Os07g0570700 (Ribosome-recycling factor, chloroplastic), Oryza sativa [A3BLC3]

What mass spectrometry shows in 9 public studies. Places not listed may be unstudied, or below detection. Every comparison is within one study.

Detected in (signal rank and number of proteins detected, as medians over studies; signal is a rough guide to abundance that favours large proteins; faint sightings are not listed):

* leaf  #240 of 2900 (7 studies, 41 to 620)
* seedling  #300 of 4200 (1 study)
* leaf (Oryza sativa with Schizotetranychus oryzae)  #140 of 510 (1 study)
* shoot  #690 of 4300 (1 study)
* shoot (Oryza sativa with Rhizoctonia solani)  #720 of 4300 (1 study)
* leaf (Oryza sativa with Magnaporthe oryzae)  #1000 of 1600 (1 study)